Title: yjoA Uncharacterized protein YjoA, Bacillus subtilis

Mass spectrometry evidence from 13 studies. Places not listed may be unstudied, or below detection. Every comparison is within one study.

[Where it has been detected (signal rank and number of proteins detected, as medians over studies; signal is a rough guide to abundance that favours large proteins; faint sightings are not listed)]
- pellicle biofilm — #240 of 2500 (1 study)
- cultured cells — #390 of 1700 (8 studies, middle half 280 to 500)
- spores and germinating cells — #380 of 1500 (1 study)
- spores — #640 of 1500 (2 studies, 440 to 840)

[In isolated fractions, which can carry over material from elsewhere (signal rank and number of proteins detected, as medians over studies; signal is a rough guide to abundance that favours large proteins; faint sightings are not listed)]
- cultured cells, soluble fraction — #210 of 1700 (1 study)
- cultured cells, cytosol — #210 of 1100 (1 study)

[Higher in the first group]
- Bacillus subtilis PY79 wild-type cells; 3% ethanol (60 min) vs untreated: 3.1-fold (n=3)
- Bacillus subtilis PY79 cells with clean deletion of rsbRA-rsbS and all other stressosome components; 3% ethanol (60 min) vs untreated, in stressosome deletion strain: 3.6-fold (n=3)
- Bacillus subtilis PY79 cells with stop codons in rsbRA and rsbS and deletion of other stressosome components; 3% ethanol (60 min) vs untreated, in rsbRA/rsbS stop-codon strain: 4-fold (n=3)
- Bacillus subtilis cultures grown in LB medium at 37 °C; 15 min at 54 °C vs before heat shock, wild type: 3.7-fold (n=3)
- Bacillus subtilis cultures grown in LB medium at 37 °C; 30 min at 54 °C vs before heat shock, wild type: 3.5-fold (n=3)
- Bacillus subtilis cultures grown in LB medium at 37 °C; 60 min at 54 °C vs before heat shock, wild type: 3.6-fold (n=3)
- Bacillus subtilis cultures grown in LB medium at 37 °C; 30 min at 54 °C vs before heat shock, ymcA deletion: 3.4-fold (n=3)
- Bacillus subtilis cultures grown in LB medium at 37 °C; 60 min at 54 °C vs before heat shock, ymcA deletion: 3.4-fold (n=3)
- Bacillus subtilis 168 cells grown in LB; transition phase vs late exponential phase, (p)ppGpp0 mutant: 1.8-fold (n=4)

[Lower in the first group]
- pellicle biofilm of Bacillus subtilis NCIB 3610; 20 h vs 8 h of biofilm growth: 2-fold (n=3)
- pellicle biofilm of Bacillus subtilis NCIB 3610; 32 h vs 8 h of biofilm growth: 2.2-fold (n=3)